## Bcas3 BCAS3 microtubule associated cell migration factor, Mus musculus

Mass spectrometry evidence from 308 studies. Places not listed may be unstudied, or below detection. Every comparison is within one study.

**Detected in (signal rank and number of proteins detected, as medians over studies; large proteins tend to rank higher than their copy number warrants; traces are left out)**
• Hepa 1-6 cells | no. 470 of 7800 (1 study)
• blood myeloid cells | no. 810 of 6000 (1 study)
• thalamus | no. 1300 of 8800 (1 study)
• reticulocytes | no. 820 of 2500 (1 study)
• dentate gyrus | no. 1500 of 4700 (1 study)
• pluripotent stem cells | no. 1900 of 7000 (1 study)
• midbrain | no. 1700 of 5100 (1 study)
• prefrontal cortex | no. 1800 of 5600 (4 studies, 940 to 1900)
• cortical astrocytes | no. 2000 of 6500 (1 study)
• splenic red pulp macrophages | no. 2000 of 6400 (1 study)
• frontal cortex | no. 1900 of 5400 (2 studies, 1100 to 2600)
• striatum | no. 1900 of 5400 (8 studies, middle half 1400 to 2200)
• nucleus accumbens | no. 1900 of 5400 (1 study)
• brain | no. 2100 of 5800 (34 studies, middle half 1800 to 2500)
• fetal liver HSPCs | no. 1600 of 3800 (1 study)
• spinal cord | no. 2000 of 5400 (2 studies, 1800 to 2200)
• cerebral cortex | no. 2200 of 6300 (11 studies, middle half 1700 to 2500)
• glomeruli | no. 2800 of 9700 (1 study)
• hepatocytes | no. 2600 of 7600 (3 studies, 1900 to 5100)
• corpus callosum | no. 2100 of 5100 (2 studies, 2100 to 2200)
• MH22a cells | no. 2400 of 6300 (1 study)
• hypothalamus | no. 2400 of 6200 (6 studies, 1400 to 3400)
• ventral tegmental area | no. 1700 of 3200 (1 study)
• forebrain | no. 2700 of 7600 (1 study)
• hippocampus | no. 2100 of 4500 (36 studies, middle half 1700 to 2300)
• spermatogonia | no. 2500 of 5900 (2 studies, 1500 to 3400)
• spermatocytes | no. 2700 of 7000 (1 study)
• round spermatids | no. 2600 of 6100 (2 studies, 2500 to 2600)
• testis | no. 2600 of 6600 (6 studies, 1500 to 3400)
• CGR8 cells | no. 2600 of 6000 (1 study)
• nucleus pulposus | no. 2200 of 4300 (1 study)
• gastruloids | no. 2400 of 5000 (1 study)
• subcutaneous adipose tissue | no. 3200 of 8700 (1 study)
• retina | no. 2800 of 6700 (4 studies, 880 to 4500)
• liver endothelial cells | no. 2200 of 4100 (1 study)
• liver sinusoidal endothelial cells | no. 2800 of 6500 (1 study)
• activated CD4+ T cells | no. 2400 of 4800 (1 study)
• kidney glomerulus | no. 3300 of 8800 (1 study)
• bone marrow | no. 3100 of 7600 (2 studies, 2700 to 3500)
• embryo head | no. 3100 of 7400 (1 study)
• soleus muscle | no. 2500 of 4800 (1 study)
• olfactory bulb | no. 2600 of 5200 (2 studies, 2200 to 3000)
• cortex | no. 2700 of 5400 (2 studies, 1900 to 3400)
• peritoneal mast cells | no. 2500 of 4700 (1 study)
• visceral adipose tissue | no. 3000 of 6400 (2 studies, 2600 to 3400)
• B16-F10 cells | no. 3200 of 7400 (1 study)
• B cells | no. 3100 of 6800 (2 studies, 2400 to 3800)
• naive CD4+ T cells | no. 2500 of 4500 (1 study)
• peritoneal macrophages | no. 3100 of 6800 (1 study)
• N9 microglia | no. 3000 of 6300 (1 study)
• embryonic stem cells | no. 2800 of 5300 (20 studies, middle half 2500 to 3000)
• T cells | no. 3300 of 7400 (1 study)
• posterior presomitic mesoderm | no. 3300 of 7400 (1 study)
• hippocampal neurons | no. 3300 of 7300 (2 studies, 2700 to 3900)
• cerebellum | no. 3100 of 6300 (6 studies, 1800 to 3700)
• bone marrow-derived macrophages | no. 3100 of 6300 (5 studies, 2700 to 4400)
• spinal cord macrophages | no. 3600 of 8400 (1 study)
• lung fibroblasts | no. 3300 of 7100 (1 study)
• neural retina | no. 3200 of 6200 (2 studies)
• BV-2 cells | no. 3400 of 7100 (2 studies, 2500 to 4300)
• cortical neurons | no. 3600 of 7700 (2 studies, 3200 to 4000)
• blastocyst | no. 2700 of 4400 (3 studies, 2700 to 2800)
• aorta | no. 2800 of 4800 (1 study)
• paw skin | no. 3400 of 6900 (2 studies, 2700 to 4200)
• bEnd.3 cells | no. 3000 of 5300 (2 studies, 2500 to 3600)
• astrocytes | no. 3400 of 6800 (2 studies, 2700 to 4100)
• liver | no. 3200 of 5700 (42 studies, middle half 2800 to 3700)
• spleen | no. 3700 of 7800 (8 studies, middle half 3200 to 4400)
• glomerulus | no. 3300 of 6200 (2 studies, 3200 to 3500)
• mast cells | no. 3400 of 6600 (1 study)
• skeletal muscle | no. 3000 of 5200 (4 studies, 2400 to 4400)
• primary myoblasts | no. 3300 of 6000 (1 study)
• lung | no. 3600 of 6800 (10 studies, middle half 3000 to 4300)
• calvarial osteoblasts | no. 3000 of 4800 (1 study)
• brown adipose tissue | no. 3200 of 5300 (4 studies, 1400 to 4200)
• anterior presomitic mesoderm | no. 3800 of 7500 (1 study)
• hippocampal graft (Homo sapiens with Mus musculus) | no. 3800 of 7600 (1 study)
• sciatic nerve | no. 3700 of 7000 (3 studies, 3500 to 4600)
• heart | no. 3400 of 6000 (2 studies, 2700 to 4100)
• somites | no. 3900 of 7500 (1 study)
• adipose tissue | no. 3600 of 6500 (1 study)
• podocytes | no. 3900 of 7400 (1 study)
• NSC-34 cells | no. 3600 of 6300 (1 study)
• primary neurons | no. 4300 of 9200 (1 study)
• subcutaneous white adipose tissue | no. 3800 of 7100 (2 studies, 3600 to 4100)
• immortalized bone marrow-derived macrophages | no. 3600 of 6300 (1 study)
• AML cells | no. 3400 of 5600 (1 study)
• microglia | no. 3600 of 6200 (5 studies, 3100 to 5700)
• blood progenitor cells | no. 4200 of 8300 (1 study)
• dorsal root ganglion | no. 4100 of 7900 (3 studies, 3700 to 4100)
• tenocytes | no. 3600 of 6200 (1 study)
• activated B cells | no. 4100 of 7800 (2 studies, 3300 to 4800)
• thoracic aorta | no. 4100 of 7900 (1 study)
• ML-1 cells | no. 3900 of 7100 (1 study)
• gonadal adipose tissue | no. 3800 of 6400 (1 study)
• E0771 cells | no. 3600 of 6000 (1 study)
• brain endothelial cells | no. 4000 of 7200 (1 study)
• embryo | no. 3600 of 5700 (1 study)
• heart left ventricle | no. 3400 of 5100 (1 study)
• muscle stem cells | no. 3900 of 6900 (1 study)
• IMG microglial cells | no. 4300 of 8100 (1 study)
• MutuDC cells | no. 3800 of 6400 (1 study)
• pancreas | no. 4100 of 7400 (2 studies, 3900 to 4400)
• pancreatic islets | no. 4500 of 8500 (2 studies, 4400 to 4500)
• cultured microglia | no. 4100 of 7000 (1 study)
• spinal cord neural stem cells | no. 3600 of 5400 (1 study)
• fibroblasts | no. 4500 of 7900 (1 study)
• kidney tubules | no. 3700 of 5600 (1 study)
• colon epithelial cells | no. 4400 of 7700 (1 study)
• lung adenocarcinoma cells | no. 3800 of 5500 (1 study)
• NIH-3T3 cells | no. 4200 of 6800 (1 study)
• kidney | no. 4900 of 9400 (2 studies)
• stomach | no. 4500 of 7700 (3 studies, 4300 to 4600)
• ovary | no. 4400 of 6900 (2 studies, 3500 to 5200)
• head | no. 4000 of 5800 (1 study)
• C2C12 cells | no. 4500 of 7200 (1 study)
• CD8 T cells | no. 4300 of 6600 (3 studies, 4100 to 4600)
• embryonic fibroblasts | no. 4500 of 6900 (8 studies, middle half 3600 to 4800)
• pancreatic cancer cells | no. 4500 of 7100 (1 study)
• thymus | no. 4900 of 8000 (1 study)
• bone marrow inflammatory monocytes | no. 4500 of 6700 (1 study)
• large intestine | no. 4800 of 7300 (1 study)
• hepatoma cells | no. 5200 of 8600 (1 study)
• Th2 cells | no. 4800 of 7200 (2 studies, 4700 to 4900)
• CD4+ T cells | no. 5000 of 7400 (2 studies, 4900 to 5100)
• spinal cord stem cell cultures | no. 5400 of 7700 (1 study)
• colon | no. 5800 of 8800 (3 studies, 5000 to 5900)

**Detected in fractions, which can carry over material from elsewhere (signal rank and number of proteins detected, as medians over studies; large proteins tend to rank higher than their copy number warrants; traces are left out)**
• cerebral cortex, synaptoneurosomes | no. 1000 of 8600 (1 study)
• hippocampus, synaptosomes | no. 1300 of 5000 (3 studies, 1000 to 1800)
• cerebral cortex, synaptosomes | no. 1500 of 6400 (2 studies, 1400 to 1600)
• brain, synaptoneurosomes | no. 1200 of 4300 (1 study)
• hippocampus, cytosol | no. 1900 of 7800 (1 study)
• cerebral cortex, cytosol | no. 2200 of 8200 (1 study)
• striatum, synaptosomes | no. 2300 of 7800 (1 study)

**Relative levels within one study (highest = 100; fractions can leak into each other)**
• blastocyst 100, morula 75, late 2-cell embryo 34, 8-cell embryo 34, down to late 1-cell embryo 15
• BV-2 cells 100, cultured microglia 25, microglia 18
• brain 100, liver 49, kidney 35
• brain 100, bone marrow 47, spleen 44, gonadal adipose tissue 43, down to heart 23
• fractions of neural stem cells: whole 100, cytosol 78, nucleus 49

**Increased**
• 8-cell embryo vs 4-cell embryo [mouse oocytes and preimplantation embryos]: 1.7x (n=3)
• rapamycin vs no rapamycin, both with anti-IgM + anti-CD40 + IL-4 [primary B cells from mouse lymph nodes, activated in culture]: 2.4x (n=3)
• quizartinib (24 h) vs untreated [mouse Ba/F3 cells expressing FLT3-ITD with the insertion in the tyrosine kinase domain]: 1.8x (n=4)
• blastocyst vs full-grown oocyte [blastocysts from C57BL/6J female x PWK/PhJ male mice, cultured in vitro from 8-cell embryos vs full-grown oocytes of C57BL/6J female mice]: quantified only in Blastocyst (n=2)
• 4 weeks vs 1 week of age [brain of C57BL/6J mice]: 2.5x (n=9)
• mTOR inhibitor (48 h) vs untreated [mouse E14 embryonic stem cells]: 1.7x (n=3)
• 50 nM rapamycin (40 h) vs DMSO in Ctu1 knockout cells [mouse EPP2 pancreatic cancer cells with doxycycline-induced Cas9]: 1.5x (n=5)
• GLP-1RA vs vehicle [hypothalamus of male diet-induced obese C57BL/6J mice]: 1.6x (n=5)
• GLP-1RA/tesaglitazar conjugate vs vehicle [hypothalamus of male diet-induced obese C57BL/6J mice]: 1.7x (n=5)
• Ndufs4 knockout vs non-targeting control [allograft tumors of mouse melanoma cells grown in C57BL/6 mice]: 1.6x (n=4)
• morula vs 8-cell embryo [mouse oocytes and preimplantation embryos]: 2.1x (n=3)
• R6/2 vs non-carrier, both with astrocyte-targeted ZFP [striatum of mice]: 1.9x (n=3)

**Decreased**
• LPS + IL-4 stimulation vs naive [primary B cells from mouse lymph nodes, activated in culture]: 2.3x (n=3)
• activated vs naive [primary B cells from mouse lymph nodes]: 2x (n=3)
• anti-IgM (40 h) vs naive [B cells purified from lymph nodes of adult C57BL/6 mice]: 1.8x (n=3)
• anti-IgM + anti-CD40 (40 h) vs naive [B cells purified from lymph nodes of adult C57BL/6 mice]: 2.3x (n=3)
• anti-IgM + anti-CD40 + IL-4 (40 h) vs naive [B cells purified from lymph nodes of adult C57BL/6 mice]: 2.1x (n=3)
• mTOR inhibitor (5 days) vs normal E4.5 [single pre-implantation mouse embryos]: 1.9x (n=4)
• diet-induced obesity (high-fat diet) vs normal chow control [brown adipose tissue of adult male C57BL/6J mice]: 1.6x (n=6)
• Ant2 knockout vs wild type [CD8 T cells from spleen of mice]: quantified only in Wild type (n=5)
• day 3 vs day 0 of reprogramming, wild-type [mouse embryonic fibroblasts and early iPSC colonies during reprogramming with Yamanaka factors]: 2.2x (n=3)
• 48 h of epiblast-like cell induction vs untreated [mouse embryonic stem cells (E14TG2a) differentiated towards epiblast-like cells]: 1.7x (n=4)
• 72 h of epiblast-like cell induction vs untreated [mouse embryonic stem cells (E14TG2a) differentiated towards epiblast-like cells]: 1.6x (n=4)
• serum/LIF steady state vs 2iL ground state [mouse E14Tg2a embryonic stem cells]: 1.9x (n=3)
• epiblast-like stem cells (72 h) vs 2iL ground state [mouse E14Tg2a embryonic stem cells]: 1.7x (n=3)
• 2iL to serum/LIF for 3 days vs 2iL [mouse E14Tg2a embryonic stem cells]: 1.7x (n=3)
• 2iL to serum/LIF for 7 days vs 2iL [mouse E14Tg2a embryonic stem cells]: 1.6x (n=3)
• 96 h vs 0 h [mouse embryonic stem cell-derived gastruloids]: 1.5x (n=3)
• 120 h vs 0 h [mouse embryonic stem cell-derived gastruloids]: 1.7x (n=3)
• wild-type Citrobacter rodentium infection vs uninfected [intestinal epithelial cells isolated from the colon of mice]: 1.3x (n=2)
• low arginine vs normal arginine medium, both with DMSO [mouse MBEC4 brain microvascular endothelial cells]: 1.6x (n=3)
• low arginine vs normal arginine medium, both with GCN2iB [mouse MBEC4 brain microvascular endothelial cells]: 1.7x (n=3)

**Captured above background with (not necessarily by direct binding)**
• Advillin-Cre TurboID vs Cre-negative control, both given biotin water [streptavidin pull-downs from plantar paw skin of adult mice fed biotin water]: 2.5x (n=9)

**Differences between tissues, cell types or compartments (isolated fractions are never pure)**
• isolated brain endothelial cells vs full brain tissue [Mus musculus]: 4.1x lower (n=4)
• dorsal spinal cord vs dorsal root ganglia [Mus musculus]: 1.7x higher (n=6)
• BFP-positive vs reporter-negative cells [FACS-sorted cells from mouse embryonic stem cell-derived gastruloids]: 4.7x higher (n=3)
• kidney vs brain [Mus musculus]: 2.8x lower (n=2)
• kidney vs brain [Mus musculus]: 2.9x lower (n=2)
• liver vs brain [Mus musculus]: 1.7x lower (n=2)
• liver vs brain [Mus musculus]: 2.1x lower (n=2)
• nucleus vs whole cell input [mouse neural stem cells]: 2x lower (n=4)
• nucleus vs cytosol [mouse neural stem cells]: 1.6x lower (n=4)

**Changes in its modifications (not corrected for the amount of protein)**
• S480 phosphorylation (Q8CCN5): insulin (100 nM, 10 min) vs no insulin, in antimycin A-treated cells [mouse 3T3-L1 adipocytes differentiated in culture]: 2.4x higher (n=4)
• S480 phosphorylation (Q8CCN5): ruxolitinib and EPO vs EPO alone, wild-type JAK2 [mouse Ba/F3 pro-B cells expressing JAK2]: 2.6x higher (n=4)
• S480 phosphorylation (Q8CCN5): HBSS starvation (1 h) vs fed DMEM, in ULK1-re-expressing cells [ULK1/ULK2 double knockout mouse embryonic fibroblasts]: 1.5x higher (n=5)
• S488 phosphorylation (Q8CCN5): EPO vs untreated, wild-type JAK2 [mouse Ba/F3 pro-B cells expressing JAK2]: 4.3x lower (n=4)
• S488 phosphorylation (Q8CCN5): 4OHT induction of cRAF-ErT2 (2 h) vs non-induced, both with DMSO [Erk1-knockout, Erk2-null mouse embryonic stem cells expressing analogue-sensitive Erk2 Q103A and inducible cRAF-ErT2]: 1.6x lower (n=3)
• S492 phosphorylation (Q8CCN5): TNF vs untreated, both unstimulated [mouse 3T3-L1 adipocytes differentiated in culture]: 5.8x lower (n=4)
• S503 phosphorylation (Q8CCN5): 1 h of epiblast-like cell induction vs untreated [mouse embryonic stem cells (E14TG2a) differentiated towards epiblast-like cells]: 17x lower (n=4)
• S503 phosphorylation (Q8CCN5): 4OHT induction of cRAF-ErT2 (2 h) vs non-induced, both with DMSO [Erk1-knockout, Erk2-null mouse embryonic stem cells expressing analogue-sensitive Erk2 Q103A and inducible cRAF-ErT2]: 1.5x lower (n=3)
• S570 phosphorylation (Q8CCN5): EPO vs untreated, wild-type JAK2 [mouse Ba/F3 pro-B cells expressing JAK2]: 1.6x higher (n=4)
• S570 phosphorylation (Q8CCN5): ruxolitinib and EPO vs EPO alone, wild-type JAK2 [mouse Ba/F3 pro-B cells expressing JAK2]: 1.7x lower (n=4)
• S570 phosphorylation (Q8CCN5): quizartinib (24 h) vs untreated [mouse Ba/F3 cells expressing FLT3-ITD with the insertion in the juxtamembrane domain]: 1.9x lower (n=4)
• S570 phosphorylation (Q8CCN5): 72 h of epiblast-like cell induction vs untreated [mouse embryonic stem cells (E14TG2a) differentiated towards epiblast-like cells]: 2x lower (n=4)
• S570 phosphorylation (Q8CCN5): high KCl (56 mM, 5 min) vs low KCl (5.6 mM, 5 min) [cultured hippocampal neurons from mouse embryos (DIV21)]: 1.6x lower (n=4)
• S823 phosphorylation (Q8CCN5): chronic insulin vs untreated, both insulin-stimulated [mouse 3T3-L1 adipocytes differentiated in culture]: 1.5x lower (n=4)
• S823 phosphorylation (Q8CCN5): 4OHT induction of cRAF-ErT2 (2 h) vs non-induced, both with DMSO [Erk1-knockout, Erk2-null mouse embryonic stem cells expressing analogue-sensitive Erk2 Q103A and inducible cRAF-ErT2]: 1.3x lower (n=3)
• S850 phosphorylation (Q8CCN5): long-acting glucagon analogue vs vehicle, chow diet [liver of mice]: 1.6x lower (n=4)
• S869 phosphorylation (Q8CCN5): BCNU and auranofin (2 h) vs untreated, both stimulated with insulin [3T3-L1 adipocytes differentiated in culture from fibroblasts]: 1.6x lower (n=4)
• S869 phosphorylation (Q8CCN5): insulin stimulation vs no insulin, both untreated [3T3-L1 adipocytes differentiated in culture from fibroblasts]: 4.1x higher (n=4)
• S869 phosphorylation (Q8CCN5): insulin (100 nM, 10 min) vs no insulin, in control cells [mouse 3T3-L1 adipocytes differentiated in culture]: 3.1x higher (n=6)
• S869 phosphorylation (Q8CCN5): insulin (100 nM, 10 min) vs no insulin, in chronic insulin-treated cells [mouse 3T3-L1 adipocytes differentiated in culture]: 3.2x higher (n=4)
• S869 phosphorylation (Q8CCN5): insulin (100 nM, 10 min) vs no insulin, in TNF-treated cells [mouse 3T3-L1 adipocytes differentiated in culture]: 4.8x higher (n=4)
• S869 phosphorylation (Q8CCN5): antimycin A vs untreated, both insulin-stimulated [mouse 3T3-L1 adipocytes differentiated in culture]: 1.6x lower (n=4)
• S869 phosphorylation (Q8CCN5): long-acting glucagon analogue vs vehicle, chow diet [liver of mice]: 1.7x lower (n=4)
• S869 phosphorylation (Q8CCN5): long-acting glucagon analogue vs vehicle, wild type on high-fat diet [liver of mice]: 2.1x lower (n=4)
• S871 phosphorylation (Q8CCN5): insulin (100 nM, 10 min) vs no insulin, in control cells [mouse 3T3-L1 adipocytes differentiated in culture]: 2.1x higher (n=6)
• S871 phosphorylation (Q8CCN5): insulin (100 nM, 10 min) vs no insulin, in dexamethasone-treated cells [mouse 3T3-L1 adipocytes differentiated in culture]: 1.8x higher (n=4)
• S871 phosphorylation (Q8CCN5): insulin (100 nM, 10 min) vs no insulin, in MPQ-treated cells [mouse 3T3-L1 adipocytes differentiated in culture]: 2.3x higher (n=4)
• S881 phosphorylation (UID85747): 1 Gy X-rays vs unirradiated, 5 min after irradiation [mouse IB10 embryonic stem cells]: 1.7x lower (n=6)
• S893 phosphorylation (Q8CCN5): HBSS starvation (1 h) vs fed DMEM, in ULK1-re-expressing cells [ULK1/ULK2 double knockout mouse embryonic fibroblasts]: 1.5x higher (n=5)